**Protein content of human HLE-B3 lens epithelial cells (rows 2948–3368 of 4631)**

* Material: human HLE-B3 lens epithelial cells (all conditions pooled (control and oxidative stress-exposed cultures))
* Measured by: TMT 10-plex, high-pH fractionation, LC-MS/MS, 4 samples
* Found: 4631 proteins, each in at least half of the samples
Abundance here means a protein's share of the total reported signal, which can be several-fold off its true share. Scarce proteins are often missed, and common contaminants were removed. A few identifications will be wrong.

| Gene name | Share (ppm) |
| --- | --- |
| DOCK1 | 37 |
| ISY1 | 37 |
| MIEF1 | 37 |
| RTCA | 37 |
| DHRS1 | 37 |
| EPPK1 | 37 |
| LCMT1 | 37 |
| NELFCD | 37 |
| TRAPPC13 | 37 |
| GPNMB | 37 |
| FMNL1 | 37 |
| RHOT2 | 37 |
| OCRL | 37 |
| FGF2 | 37 |
| AFF4 | 37 |
| ERG28 | 36 |
| CENPQ | 36 |
| BDH2 | 36 |
| BARGIN/SH3BP1 | 36 |
| CWF19L2 | 36 |
| PKN1 | 36 |
| PTPN14 | 36 |
| NOM1 | 36 |
| YBX3 | 36 |
| H2AX | 36 |
| CCNT1 | 36 |
| HSF1 | 36 |
| MRPL9 | 36 |
| RPS6KB1 | 36 |
| NDRG1 | 36 |
| CARHSP1 | 36 |
| NDUFA13 | 36 |
| RABGEF1 | 36 |
| USP36 | 36 |
| FARP1 | 36 |
| ZFP91 | 36 |
| THOC7 | 36 |
| BET1L | 36 |
| PGRMC2 | 36 |
| P4HTM | 36 |
| EHMT1 | 36 |
| NT5DC2 | 36 |
| PI4K2A | 36 |
| CACTIN | 36 |
| TOP3A | 36 |
| PTK2 | 36 |
| ALDH6A1 | 36 |
| ITPRID2 | 35 |
| PRKCI | 35 |
| XRCC4 | 35 |
| SPG7 | 35 |
| GFM2 | 35 |
| UTP23 | 35 |
| NRP1 | 35 |
| COG2 | 35 |
| ZNF592 | 35 |
| GPHN | 35 |
| VCPIP1 | 35 |
| NHERF2 | 35 |
| EHBP1L1 | 35 |
| CXADR | 35 |
| MAPRE2 | 35 |
| CCN1 | 35 |
| P3H2 | 35 |
| MICAL3 | 35 |
| CHMP2A | 35 |
| P3H3 | 35 |
| BARD1 | 35 |
| GLE1 | 35 |
| POGK | 35 |
| SCARF2 | 35 |
| PIK3R1 | 34 |
| MUL1 | 34 |
| CTTNBP2NL | 34 |
| ACP2 | 34 |
| KIF1B | 34 |
| B4GAT1 | 34 |
| PHF14 | 34 |
| EIF2B4 | 34 |
| PNISR | 34 |
| LIN7C | 34 |
| LANCL2 | 34 |
| VPS16 | 34 |
| PDIA5 | 34 |
| NEK7 | 34 |
| VPS18 | 34 |
| KIAA2013 | 34 |
| SLC25A10 | 34 |
| RAB4A | 34 |
| PPIE | 34 |
| EMSY | 34 |
| THOC5 | 34 |
| HINT1 | 34 |
| CDK13 | 34 |
| LACTB2 | 34 |
| MMGT1 | 34 |
| VPS35L | 34 |
| HNRNPH2 | 33 |
| MRPL49 | 33 |
| XPO4 | 33 |
| CNNM3 | 33 |
| OGFOD1 | 33 |
| NHSL3 | 33 |
| GGA2 | 33 |
| CAPN5 | 33 |
| ECI1 | 33 |
| ARPP19 | 33 |
| NDUFAF2 | 33 |
| USP11 | 33 |
| MTA3 | 33 |
| USP19 | 33 |
| PRKCD | 33 |
| ADISSP | 33 |
| RP9 | 33 |
| PTBP3 | 33 |
| KRI1 | 33 |
| DIPK2A | 33 |
| COMMD1 | 33 |
| RIOX1 | 33 |
| ZNF512B | 33 |
| VPS50 | 33 |
| CLPP | 33 |
| KRAS | 33 |
| NECTIN2 | 33 |
| GLB1 | 33 |
| SMPD4 | 33 |
| ARHGAP17 | 33 |
| COPZ1 | 33 |
| TNFRSF10B | 32 |
| INTS5 | 32 |
| DNAJB4 | 32 |
| CCNL1 | 32 |
| BPNT1 | 32 |
| TTN | 32 |
| EPS15 | 32 |
| NGDN | 32 |
| CARMIL1 | 32 |
| TMED1 | 32 |
| SH3GLB2 | 32 |
| PSMG2 | 32 |
| LZTFL1 | 32 |
| KMT2D | 32 |
| EXTL3 | 32 |
| FAP | 32 |
| DROSHA | 32 |
| TMEM160 | 32 |
| STXBP5 | 32 |
| OSBPL11 | 32 |
| SSR3 | 32 |
| JUN | 32 |
| GMPR2 | 32 |
| MRPS15 | 32 |
| CCDC9 | 32 |
| MCUB | 32 |
| LIG4 | 32 |
| MRPS16 | 32 |
| MAOB | 32 |
| LRRC8A | 32 |
| PPIC | 32 |
| UXS1 | 31 |
| RRP36 | 31 |
| CYP20A1 | 31 |
| ZC3H13 | 31 |
| MEAK7 | 31 |
| RABAC1 | 31 |
| RANBP6 | 31 |
| SERPINB1 | 31 |
| FRMD6 | 31 |
| TRMT11 | 31 |
| ITGB3 | 31 |
| RFX5 | 31 |
| NUP58 | 31 |
| NMES1 | 31 |
| TKFC | 31 |
| HSDL1 | 31 |
| CCDC22 | 31 |
| TRIM47 | 31 |
| CNOT10 | 31 |
| MLF2 | 31 |
| NKAP/NKAPL | 31 |
| LGALS3BP | 31 |
| CCDC12 | 30 |
| CLP1 | 30 |
| FLAD1 | 30 |
| ZNF830 | 30 |
| HMCES | 30 |
| DHX37 | 30 |
| ALAD | 30 |
| AKAP10 | 30 |
| NDUFB5 | 30 |
| BCAP29 | 30 |
| MSTO1 | 30 |
| NHLRC2 | 30 |
| ZWINT | 30 |
| MED18 | 30 |
| CDC20 | 30 |
| SKP1 | 30 |
| ARL3 | 30 |
| ZHX1 | 30 |
| NSMCE1 | 30 |
| FBXO28 | 30 |
| SURF1 | 30 |
| GPR89B/GPR89A | 30 |
| BACC1 | 30 |
| KBTBD2 | 30 |
| SRA1 | 30 |
| CRYL1 | 30 |
| KIF14 | 30 |
| MAPK7 | 30 |
| AKR1A1 | 30 |
| EXT2 | 30 |
| UBAP2 | 30 |
| RNGTT | 30 |
| ERAL1 | 30 |
| IRF9 | 30 |
| MRPL13 | 29 |
| KHDC4 | 29 |
| ARFRP1 | 29 |
| IRF2BP1 | 29 |
| ARID2 | 29 |
| INTS14 | 29 |
| TSR1 | 29 |
| GNPNAT1 | 29 |
| FRMD4A | 29 |
| LAMTOR2 | 29 |
| SGO2 | 29 |
| INTS11 | 29 |
| C1QBP | 29 |
| ASL | 29 |
| MT-CO2 | 29 |
| BST1 | 29 |
| RNF214 | 29 |
| NOB1 | 29 |
| TRUB1 | 29 |
| CYP1B1 | 29 |
| PDCL3 | 29 |
| NKAPD1 | 29 |
| TBC1D23 | 29 |
| FAM76B | 29 |
| GLMN | 29 |
| FRG1 | 29 |
| SAMD4B | 29 |
| KIFAP3 | 29 |
| LMAN2L | 29 |
| SMAP1 | 29 |
| MRPS17 | 29 |
| FAHD2A/FAHD2B | 29 |
| LCLAT1 | 29 |
| SRPK1 | 28 |
| AUH | 28 |
| GYG1 | 28 |
| RBM33 | 28 |
| ASCC2 | 28 |
| MALT1 | 28 |
| CCDC59 | 28 |
| ZWILCH | 28 |
| ZYX | 28 |
| TIMM23 | 28 |
| ARID4B | 28 |
| ZNF148 | 28 |
| PKD2 | 28 |
| TLE3/TLE2 | 28 |
| PPCS | 28 |
| PLPBP | 28 |
| PQBP1 | 28 |
| QTRT2 | 28 |
| STXBP2 | 28 |
| GFUS | 28 |
| MET | 28 |
| PELO | 28 |
| POMGNT2 | 28 |
| NME3 | 28 |
| PCYT2 | 28 |
| PLEKHF2 | 28 |
| TMX2 | 28 |
| BTF3L4 | 28 |
| RAB27A | 28 |
| SULT1A1/SULT1A2/SULT1A4/… | 28 |
| TRAPPC11 | 28 |
| ASAH1 | 28 |
| DERA | 28 |
| INPP4A | 28 |
| IWS1 | 28 |
| MPDU1 | 27 |
| ACBD5 | 27 |
| HMG20A | 27 |
| TRIM16 | 27 |
| STX12 | 27 |
| CHP1 | 27 |
| ERC2 | 27 |
| SAFB2 | 27 |
| PHC2 | 27 |
| VPS33B | 27 |
| PIEZO1 | 27 |
| TMEM126B | 27 |
| PTDSS1 | 27 |
| TRMT1 | 27 |
| CASP7 | 27 |
| CPT1A | 27 |
| SP1 | 27 |
| PNPLA8 | 27 |
| MRPL17 | 27 |
| CISD1 | 27 |
| AAR2 | 27 |
| TXNRD2 | 27 |
| ARSB | 27 |
| NUP43 | 27 |
| STK3 | 27 |
| MIX23 | 27 |
| MYH14 | 27 |
| TEX10 | 27 |
| ESF1 | 27 |
| CTBP2 | 27 |
| FAR1 | 27 |
| CARNMT1 | 27 |
| STAM2 | 27 |
| SPG11 | 26 |
| DDRGK1 | 26 |
| SPR | 26 |
| ATP11B | 26 |
| POLR2H | 26 |
| PDK2 | 26 |
| LPGAT1 | 26 |
| TAF4 | 26 |
| CRIPT | 26 |
| MVB12A | 26 |
| KDM1B | 26 |
| HSD17B11 | 26 |
| PRNP | 26 |
| H3-3A | 26 |
| IMP4 | 26 |
| GOLT1B | 26 |
| LSM4 | 26 |
| FOSL2 | 26 |
| GLIPR1 | 26 |
| STX6 | 26 |
| NAGLU | 26 |
| PLA2G15 | 26 |
| STEEP1 | 26 |
| GNAQ | 26 |
| BRAP | 26 |
| ATP6V0A2 | 26 |
| UQCC2 | 26 |
| SRPK2 | 26 |
| MYL9 | 26 |
| ITPA | 26 |
| VPS25 | 26 |
| ADGRE5 | 26 |
| PLGRKT | 26 |
| ARFIP2 | 26 |
| MRPS25 | 25 |
| UTP6 | 25 |
| LYRM2 | 25 |
| MPG | 25 |
| IQSEC1/IQSEC2 | 25 |
| MRPL53 | 25 |
| HAX1 | 25 |
| IL6ST | 25 |
| PSMD9 | 25 |
| NFS1 | 25 |
| SLC25A22/SLC25A18 | 25 |
| NFRKB | 25 |
| HAUS8 | 25 |
| ABCC9 | 25 |
| RAB43 | 25 |
| GEMIN4 | 25 |
| SMURF2 | 25 |
| PTPRJ | 25 |
| CYB5R1 | 25 |
| RABL3 | 25 |
| PEX14 | 25 |
| MPHOSPH6 | 25 |
| GALM | 25 |
| ACTR6 | 25 |
| RPL7L1 | 25 |
| CRELD1 | 25 |
| DCTN2 | 25 |
| HELZ | 25 |
| METTL13 | 25 |
| MTIF2 | 25 |
| ATG9A | 25 |
| KIF3A | 25 |
| MIDEAS | 24 |
| CHST14 | 24 |
| OTUD7B | 24 |
| DBR1 | 24 |
| BCAS3 | 24 |
| HCCS | 24 |
| STX7 | 24 |
| CYBC1 | 24 |
| LENG1 | 24 |
| SNX7 | 24 |
| MICAL2 | 24 |
| MAPKAPK2 | 24 |
| DUS3L | 24 |
| NAA35 | 24 |
| FMNL2 | 24 |
| MND1 | 24 |
| SNRNP27 | 24 |
| DDX55 | 24 |
| GCLC | 24 |
| CEBPZ | 24 |
| TMEM63B | 24 |
| FAM20B | 24 |
| RBM42 | 24 |
| IMPDH1 | 23 |
| CAMSAP2 | 23 |
| ASMTL | 23 |
| AKR1C1/AKR1C2/AKR1C3 | 23 |
| MVK | 23 |
| ACADL | 23 |
| CDK4 | 23 |
| ISCA1 | 23 |
| ATPAF2 | 23 |
| DCUN1D3 | 23 |
| SEMA4C | 23 |
| TOMM20 | 23 |
| PI4KB | 23 |
| DOCK5 | 23 |
| NEO1 | 23 |
| FSD1 | 23 |